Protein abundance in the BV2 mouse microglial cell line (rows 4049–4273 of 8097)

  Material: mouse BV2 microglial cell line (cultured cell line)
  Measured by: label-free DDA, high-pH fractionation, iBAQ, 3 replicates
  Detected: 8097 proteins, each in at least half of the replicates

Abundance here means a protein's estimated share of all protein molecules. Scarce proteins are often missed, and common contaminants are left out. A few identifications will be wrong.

rank	gene	protein id	protein name	amount (ppm)
4049	Golga4	Q91VW5	Golgin subfamily A member 4	11
4050	Fkbp1b	Q9Z2I2	Peptidyl-prolyl cis-trans isomerase FKBP1B	11
4051	Morc3	F7BJB9	MORC family CW-type zinc finger protein 3	11
4052	Dram2	Q9CR48	DNA damage-regulated autophagy modulator protein 2	11
4053	mt-Nd2	P03893	NADH-ubiquinone oxidoreductase chain 2	11
4054	Sec62	Q8BU14	Translocation protein SEC62	11
4055	Ddx3y	Q62095	ATP-dependent RNA helicase DDX3Y	11
4056	Hint3	Q9CPS6	Adenosine 5'-monophosphoramidase HINT3	11
4057	Ttl	P38585	Tubulin--tyrosine ligase	11
4058	Clasp2	Q8BRT1	CLIP-associating protein 2	11
4059	Ncdn	Q9Z0E0	Neurochondrin	11
4060	Atf3	Q60765	Cyclic AMP-dependent transcription factor ATF-3	11
4061	Arsa	P50428	Arylsulfatase A	11
4062	Yipf4	Q8C407	Protein YIPF4	11
4063	Golga7	Q91W53	Golgin subfamily A member 7	11
4064	Ssna1	Q9JJ94	Microtubule nucleation factor SSNA1	11
4065	Ints12	Q9D168	Integrator complex subunit 12	11
4066	Kif4	P33174	Chromosome-associated kinesin KIF4	11
4067	Stn1	Q8K2X3	CST complex subunit STN1	11
4068	Cdc40	Q9DC48	Pre-mRNA-processing factor 17	11
4069	Ina	P46660	Alpha-internexin	11
4070	Cgas	Q8C6L5	Cyclic GMP-AMP synthase	11
4071	Smyd3	Q9CWR2	Histone-lysine N-methyltransferase SMYD3	11
4072	Abt1	Q9QYL7	Activator of basal transcription 1	11
4073	Mtrf1l	Q8BJU9	Peptide chain release factor 1-like, mitochondrial	11
4074	Fam177a1	Q8BR63	Protein FAM177A1	11
4075	Tmem65	Q4VAE3	Transmembrane protein 65	11
4076	Ppp2r5a	Q6PD03	Serine/threonine-protein phosphatase 2A 56 kDa regulatory subunit alpha isoform	11
4077	Atrx	Q61687	Transcriptional regulator ATRX	11
4078	Qtrt2	B8ZXI1	Queuine tRNA-ribosyltransferase accessory subunit 2	11
4079	Orc4	O88708	Origin recognition complex subunit 4	11
4080	Gpatch4	Q3TFK5	G patch domain-containing protein 4	11
4081	Nedd1	P33215	Protein NEDD1	11
4082	Tubgcp3	P58854	Gamma-tubulin complex component 3	11
4083	Cog8	Q9JJA2	Conserved oligomeric Golgi complex subunit 8	11
4084	Znf385a	Q8VD12	Zinc finger protein 385A	11
4085	Mon2	Q80TL7	Protein MON2 homolog	11
4086	Rab11a	P62492	Ras-related protein Rab-11A	11
4087	Ap5z1	Q3U829	AP-5 complex subunit zeta-1	11
4088	Prcc	Q9EQC8	Papillary Renal Cell carcinoma (Translocation-associated)	11
4089	Eif2ak4	Q9QZ05	eIF-2-alpha kinase GCN2	11
4090	Slc16a10	Q3U9N9	Monocarboxylate transporter 10	11
4091	Xylb	Q3TNA1	Xylulose kinase	11
4092	Shoc2	O88520	Leucine-rich repeat protein SHOC-2	11
4093	Naa11	Q3UX61	N-alpha-acetyltransferase 11	11
4094	Smpd2	O70572	Sphingomyelin phosphodiesterase 2	11
4095	Champ1	Q8K327	Chromosome alignment-maintaining phosphoprotein 1	11
4096	Atg16l1	Q8C0J2	Autophagy-related protein 16-1	11
4097	Rbm27	Q5SFM8	RNA-binding protein 27	11
4098	Rmc1	Q8VC42	Regulator of MON1-CCZ1 complex	11
4099	Btaf1	E9QAE3	B-TFIID TATA-box binding protein associated factor 1	11
4100	Als2	Q920R0	Alsin	11
4101	Vcpkmt	Q8C436	Protein N-lysine methyltransferase METTL21D	11
4102	Gtf2h2	Q9JIB4	General transcription factor IIH subunit 2	11
4103	Aldh6a1	Q9EQ20	Methylmalonate-semialdehyde/malonate-semialdehyde dehydrogenase [acylating], mitochondrial	11
4104	Isy1	Q69ZQ2	Pre-mRNA-splicing factor ISY1 homolog	11
4105	Mzt2	Q9CQ25	Mitotic-spindle organizing protein 2	11
4106	Dtnbp1	Q91WZ8	Dysbindin	11
4107	Anapc11	Q9CPX9	Anaphase-promoting complex subunit 11	11
4108	Eml3	Q8VC03	Echinoderm microtubule-associated protein-like 3	11
4109	Hsdl2	Q2TPA8	Hydroxysteroid dehydrogenase-like protein 2	11
4110	Abcc1	O35379	Multidrug resistance-associated protein 1	11
4111	Cnot10	Q8BH15	CCR4-NOT transcription complex subunit 10	11
4112	Jtb	O88824	Protein JTB	11
4113	Ahctf1	Q8CJF7	Protein ELYS	11
4114	Ttpal	Q9D3D0	Alpha-tocopherol transfer protein-like	11
4115	Ctc1	Q5SUQ9	CST complex subunit CTC1	11
4116	Rfc1	P35601	Replication factor C subunit 1	11
4117	L2hgdh	Q91YP0	L-2-hydroxyglutarate dehydrogenase, mitochondrial	11
4118	Tut1	Q8R3F9	Speckle targeted PIP5K1A-regulated poly(A) polymerase	11
4119	Rbm42	Q91V81	RNA-binding protein 42	11
4120	Stim1	P70302	Stromal interaction molecule 1	11
4121	Dvl2	Q60838	Segment polarity protein dishevelled homolog DVL-2	11
4122	Entpd6	Q3U0P5	Ectonucleoside triphosphate diphosphohydrolase 6	11
4123	Ak6	Q8VCP8	Adenylate kinase isoenzyme 6	11
4124	Lsm14b	Q8CGC4	Protein LSM14 homolog B	11
4125	Slc25a15	Q9WVD5	Mitochondrial ornithine transporter 1	11
4126	Scamp4	Q9JKV5	Secretory carrier-associated membrane protein 4	11
4127	Map4k4	P97820	Mitogen-activated protein kinase kinase kinase kinase 4	11
4128	Rabl3	Q9D4V7	Rab-like protein 3	11
4129	Sephs2	P97364	Selenide, water dikinase 2	11
4130	Lig3	P97386	DNA ligase 3	11
4131	Ankrd44	B2RXR6	Serine/threonine-protein phosphatase 6 regulatory ankyrin repeat subunit B	11
4132	Ctbs	Q8R242	Di-N-acetylchitobiase	11
4133	Macrod1	Q922B1	ADP-ribose glycohydrolase MACROD1	11
4134	Exoc6	Q8R313	Exocyst complex component 6	11
4135	Slc29a1	Q9JIM1	Equilibrative nucleoside transporter 1	11
4136	Cr1l	Q64735	Complement component receptor 1-like protein	11
4137	Nme3	Q9WV85	Nucleoside diphosphate kinase 3	11
4138	Bles03	Q8VD62	UPF0696 protein C11orf68 homolog	11
4139	Trim47	Q8C0E3	E3 ubiquitin-protein ligase TRIM47	11
4140	Mepce	Q8K3A9	7SK snRNA methylphosphate capping enzyme	11
4141	Bicd2	Q921C5	Protein bicaudal D homolog 2	11
4142	Prmt6	Q6NZB1	Protein arginine N-methyltransferase 6	11
4143	Iqgap2	Q3UQ44	Ras GTPase-activating-like protein IQGAP2	11
4144	Cog6	Q8R3I3	Conserved oligomeric Golgi complex subunit 6	11
4145	Slc25a25	A2ASZ8	Mitochondrial adenyl nucleotide antiporter SLC25A25	11
4146	Rabggtb	P53612	Geranylgeranyl transferase type-2 subunit beta	11
4147	Dapk1	Q80YE7	Death-associated protein kinase 1	11
4148	Klhl22	Q99JN2	Kelch-like protein 22	11
4149	Cttnbp2nl	Q99LJ0	CTTNBP2 N-terminal-like protein	11
4150	Arl6ip6	Q8BH07	ADP-ribosylation factor-like protein 6-interacting protein 6	11
4151	Unc45a	Q99KD5	Protein unc-45 homolog A	11
4152	Dtx3l	Q3UIR3	E3 ubiquitin-protein ligase DTX3L	11
4153	H3-3a/H3-5	P84244	Histone H3.3	11
4154	Ube2s	Q921J4	Ubiquitin-conjugating enzyme E2 S	11
4155	Wdr37	Q8CBE3	WD repeat-containing protein 37	11
4156	Relch	Q148V7	RAB11-binding protein RELCH	11
4157	Srpk2	O54781	SRSF protein kinase 2	11
4158	H2bc26	Q8CGP0	Histone H2B type 3-B	11
4159	P2rx7	Q9Z1M0	P2X purinoceptor 7	11
4160	Clasp1	Q80TV8	CLIP-associating protein 1	11
4161	Med4	Q9CQA5	Mediator of RNA polymerase II transcription subunit 4	11
4162	Sbno1	Q689Z5	Protein strawberry notch homolog 1	10
4163	Endog	O08600	Endonuclease G, mitochondrial	10
4164	Uxs1	Q91XL3	UDP-glucuronic acid decarboxylase 1	10
4165	Gstm4	Q8R5I6	Glutathione S-transferase Mu 4	10
4166	P3h2	Q8CG71	Prolyl 3-hydroxylase 2	10
4167	Hectd1	Q69ZR2	E3 ubiquitin-protein ligase HECTD1	10
4168	Eef1akmt4	P0DPE0	EEF1A lysine methyltransferase 4	10
4169	Arsg	Q3TYD4	Arylsulfatase G	10
4170	Incenp	Q9WU62	Inner centromere protein	10
4171	Pusl1	A2ADA5	tRNA pseudouridine synthase-like 1	10
4172	LRWD1	Q8BUI3	Leucine-rich repeat and WD repeat-containing protein 1	10
4173	Nrp1	P97333	Neuropilin-1	10
4174	Top3b	Q9Z321	DNA topoisomerase 3-beta-1	10
4175	Hfe	P70387	Hereditary hemochromatosis protein homolog	10
4176	Nxn	P97346	Nucleoredoxin	10
4177	Myh10	Q61879	Myosin-10	10
4178	Prkx	Q922R0	cAMP-dependent protein kinase catalytic subunit PRKX	10
4179	Nfkbib	Q60778	NF-kappa-B inhibitor beta	10
4180	Dbr1	Q923B1	Lariat debranching enzyme	10
4181	Ppp1r13b	Q62415	Apoptosis-stimulating of p53 protein 1	10
4182	Maea	Q4VC33	E3 ubiquitin-protein transferase MAEA	10
4183	Stard3	Q61542	StAR-related lipid transfer protein 3	10
4184	Ndufv3	Q8BK30	NADH dehydrogenase [ubiquinone] flavoprotein 3, mitochondrial	10
4185	Uaca	Q8CGB3	Uveal autoantigen with coiled-coil domains and ankyrin repeats	10
4186	Zc3h6	Q8BYK8	Zinc finger CCCH domain-containing protein 6	10
4187	Nsun4	Q9CZ57	5-cytosine rRNA methyltransferase NSUN4	10
4188	Tmx4	Q8C0L0	Thioredoxin-related transmembrane protein 4	10
4189	Nelfa	Q8BG30	Negative elongation factor A	10
4190	Lmf2	Q8C3X8	Lipase maturation factor 2	10
4191	Scaf11	E9PZM7	SR-related CTD-associated factor 11	10
4192	Uckl1	Q91YL3	Uridine-cytidine kinase-like 1	10
4193	Ercc2	O08811	General transcription and DNA repair factor IIH helicase subunit XPD	10
4194	Polb	Q8K409	DNA polymerase beta	10
4195	Vrk2	Q8BN21	Serine/threonine-protein kinase VRK2	10
4196	Mcrip2	Q9CQB2	MAPK regulated corepressor interacting protein 2	10
4197	Kiaa0513	Q8R0A7	Uncharacterized protein KIAA0513	10
4198	Poglut1	Q8BYB9	Protein O-glucosyltransferase 1	10
4199	Anapc2	Q8BZQ7	Anaphase-promoting complex subunit 2	10
4200	Scaf8	Q6DID3	SR-related and CTD-associated factor 8	10
4201	Slc35b3	Q922Q5	Adenosine 3'-phospho 5'-phosphosulfate transporter 2	10
4202	Rnf20	Q5DTM8	E3 ubiquitin-protein ligase BRE1A	10
4203	Hook2	Q7TMK6	Protein Hook homolog 2	10
4204	Mthfs	Q9D110	5-formyltetrahydrofolate cyclo-ligase	10
4205	Tbpl1	P62340	TATA box-binding protein-like 1	10
4206	Tssc4	Q9JHE7	U5 small nuclear ribonucleoprotein TSSC4	10
4207	Ntan1	Q64311	Protein N-terminal asparagine amidohydrolase	10
4208	Clcn3	P51791	H(+)/Cl(-) exchange transporter 3	10
4209	Q9CYI0	Q9CYI0	Protein Njmu-R1	10
4210	Nxt2	Q3UNA4	NTF2-related export protein 2	10
4211	Rmnd5a	Q80YQ8	E3 ubiquitin-protein ligase RMND5A	10
4212	Ddhd1	Q80YA3	Phospholipase DDHD1	10
4213	Appl1	Q8K3H0	DCC-interacting protein 13-alpha	10
4214	Rad51	Q08297	DNA repair protein RAD51 homolog 1	10
4215	Isg20l2	Q3U1G5	Interferon-stimulated 20 kDa exonuclease-like 2	10
4216	Igsf6	P0C6B7	Immunoglobulin superfamily member 6	10
4217	Nudt4	Q8R2U6	Diphosphoinositol polyphosphate phosphohydrolase 2	10
4218	Cip2a	Q8BWY9	Protein CIP2A	10
4219	Q3UE31	Q3UE31	Uncharacterized protein KIAA0930 homolog	10
4220	Pdlim7	Q3TJD7	PDZ and LIM domain protein 7	10
4221	Scrn2	Q8VCA8	Secernin-2	10
4222	Spast	Q9QYY8	Spastin	10
4223	Ppp1r10	Q80W00	Serine/threonine-protein phosphatase 1 regulatory subunit 10	10
4224	Arpc1a	Q9R0Q6	Actin-related protein 2/3 complex subunit 1A	10
4225	Nkiras2	Q9CR56	NF-kappa-B inhibitor-interacting Ras-like protein 2	10
4226	Slc38a2	Q8CFE6	Sodium-coupled neutral amino acid symporter 2	10
4227	Wdtc1	Q80ZK9	WD and tetratricopeptide repeats protein 1	10
4228	Slc11a2	P49282	Natural resistance-associated macrophage protein 2	10
4229	Vps37b	Q8R0J7	Vacuolar protein sorting-associated protein 37B	10
4230	Tgfb1	P04202	Transforming growth factor beta-1 proprotein	10
4231	Pdlim1	O70400	PDZ and LIM domain protein 1	10
4232	Mdn1	A2ANY6	Midasin	9.9
4233	Alkbh7	Q9D6Z0	Alpha-ketoglutarate-dependent dioxygenase alkB homolog 7, mitochondrial	9.9
4234	Uba52	P62984	Ubiquitin-ribosomal protein eL40 fusion protein	9.9
4235	Rrp8	Q9DB85	Ribosomal RNA-processing protein 8	9.9
4236	Cnot2	Q8C5L3	CCR4-NOT transcription complex subunit 2	9.9
4237	Slc39a11	Q8BWY7	Zinc transporter ZIP11	9.9
4238	Cdkn2aip	Q8BI72	CDKN2A-interacting protein	9.9
4239	Ankrd46	Q8BTZ5	Ankyrin repeat domain-containing protein 46	9.9
4240	Med28	Q920D3	Mediator of RNA polymerase II transcription subunit 28	9.9
4241	Eef1akmt1	Q9CY45	EEF1A lysine methyltransferase 1	9.9
4242	Scimp	Q3UU41	SLP adapter and CSK-interacting membrane protein	9.9
4243	Anapc4	Q91W96	Anaphase-promoting complex subunit 4	9.9
4244	Ddx50	Q99MJ9	ATP-dependent RNA helicase DDX50	9.8
4245	Vars2	Q3U2A8	Valine--tRNA ligase, mitochondrial	9.8
4246	Dnajc21	E9Q8D0	DnaJ homolog subfamily C member 21	9.8
4247	Hdhd5	Q91WM2	Haloacid dehalogenase-like hydrolase domain-containing 5	9.8
4248	Slc25a45	Q8CFJ7	Solute carrier family 25 member 45	9.8
4249	Pcm1	Q9R0L6	Pericentriolar material 1 protein	9.8
4250	Phykpl	Q8R1K4	5-phosphohydroxy-L-lysine phospho-lyase	9.8
4251	Osbpl2	Q8BX94	Oxysterol-binding protein-related protein 2	9.8
4252	Mlst8	Q9DCJ1	Target of rapamycin complex subunit LST8	9.8
4253	Dennd3	A2RT67	DENN domain-containing protein 3	9.8
4254	Fuca1	Q99LJ1	Tissue alpha-L-fucosidase	9.8
4255	Paxbp1	P58501	PAX3- and PAX7-binding protein 1	9.8
4256	Phaf1	Q922R1	Phagosome assembly factor 1	9.8
4257	H6pd	Q8CFX1	GDH/6PGL endoplasmic bifunctional protein	9.8
4258	Tmem30a	Q8VEK0	Cell cycle control protein 50A	9.8
4259	Haus8	Q99L00	HAUS augmin-like complex subunit 8	9.7
4260	Fxn	O35943	Frataxin, mitochondrial	9.7
4261	Heatr6	Q6P1G0	HEAT repeat-containing protein 6	9.7
4262	Cfap36	Q8C6E0	Cilia- and flagella-associated protein 36	9.7
4263	Ttc5	Q99LG4	Tetratricopeptide repeat protein 5	9.7
4264	Zdhhc13	Q9CWU2	Palmitoyltransferase ZDHHC13	9.7
4265	Pik3c3	Q6PF93	Phosphatidylinositol 3-kinase catalytic subunit type 3	9.7
4266	Gpat4	Q8K2C8	Glycerol-3-phosphate acyltransferase 4	9.7
4267	Smim20	D3Z7Q2	Small integral membrane protein 20	9.6
4268	Ube4a	E9Q735	Ubiquitin conjugation factor E4 A	9.6
4269	Syvn1	Q9DBY1	E3 ubiquitin-protein ligase synoviolin	9.6
4270	Crtap	Q9CYD3	Cartilage-associated protein	9.6
4271	Pold3	Q9EQ28	DNA polymerase delta subunit 3	9.6
4272	Pdcd4	Q61823	Programmed cell death protein 4	9.6
4273	Cc2d1a	Q8K1A6	Coiled-coil and C2 domain-containing protein 1A	9.6